# 5-HEPE

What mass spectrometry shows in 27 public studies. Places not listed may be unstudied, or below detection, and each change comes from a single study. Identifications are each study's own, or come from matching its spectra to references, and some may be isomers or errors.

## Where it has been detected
- blood plasma (Homo sapiens) | 8 studies
- blood serum (Mus musculus) | 3 studies
- feces (Homo sapiens) | 2 studies
- blood plasma (Mus musculus) | 2 studies
- corpus luteum (Bos taurus) | 1 study
- umbilical cord blood plasma (Homo sapiens) | 1 study
- liver (Macaca fascicularis) | 1 study
- blood serum (Macaca fascicularis) | 1 study
- hepatic portal vein serum (Macaca fascicularis) | 1 study
- blood plasma (Macaca mulatta) | 1 study
- left lung (Macaca mulatta) | 1 study
- right lung (Macaca mulatta) | 1 study
- trachea (Macaca mulatta) | 1 study
- heart (Mus musculus) | 1 study
- adipose tissue (Mus musculus) | 1 study
- lung (Mus musculus) | 1 study
- liver (Mus musculus) | 1 study
- stomach contents (Mus musculus) | 1 study
- proximal small intestine contents (Mus musculus) | 1 study
- mid small intestine contents (Mus musculus) | 1 study
- distal small intestine contents (Mus musculus) | 1 study
- cecal contents (Mus musculus) | 1 study
- colon contents (Mus musculus) | 1 study
- colon (Mus musculus) | 1 study
- blood plasma (Ovis aries) | 1 study
- adipose tissue (Ovis aries) | 1 study
- colon (Rattus norvegicus) | 1 study
- blood plasma (Rattus norvegicus) | 1 study

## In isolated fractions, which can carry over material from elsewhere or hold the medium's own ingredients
- bone marrow-derived macrophages, culture medium (Mus musculus) | 1 study

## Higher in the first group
- blood plasma of male F344 Pirc rats | EPA-FFA vs control diet | 15-fold (n=7)
- blood plasma of male F344 Pirc rats | low-dose TP-252 vs control diet | 19-fold (n=7)
- blood plasma of male F344 Pirc rats | high-dose TP-252 vs control diet | 25-fold (n=7)
- blood plasma of male F344 Pirc rats | high-dose TP-252 plus naproxen vs control diet | 21-fold (n=7)
- supernatants of polarized bone marrow-derived macrophages from female mice (polarization phenotype not specified per column) | SACM (1%, 3 h) vs untreated, wild type | 3.2-fold (n=4)
- supernatants of polarized bone marrow-derived macrophages from male mice (polarization phenotype not specified per column) | SACM (1%, 3 h) vs untreated, wild type | 3.4-fold (n=5)
- tumor-adjacent normal colon of male F344 Pirc rats | EPA-FFA vs control diet | 12-fold (n=7)
- tumor-adjacent normal colon of male F344 Pirc rats | low-dose TP-252 vs control diet | 14-fold (n=7)
- tumor-adjacent normal colon of male F344 Pirc rats | high-dose TP-252 vs control diet | 55-fold (n=7)
- tumor-adjacent normal colon of male F344 Pirc rats | high-dose TP-252 plus naproxen vs control diet | 34-fold (n=7)
- liver of 16-week-old C3H mice | tx-j Atp7b mutant (Wilson disease model) vs C3H control | 1.6-fold (n=12)

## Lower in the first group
- peripheral blood serum of aged male cynomolgus macaques | high-fat high-sugar diet vs chow diet control | 340-fold (n=3)
- liver of aged male cynomolgus macaques | high-fat high-sugar diet vs chow diet control | 6.5-fold (n=3)
- luminal contents of the mid small intestine of C57BL/6 mice | amoxicillin vs vehicle | 2.2-fold (n=6)
- pulmonary artery of fetal sheep | chronic hypoxia vs normoxia | 9.3-fold (n=6)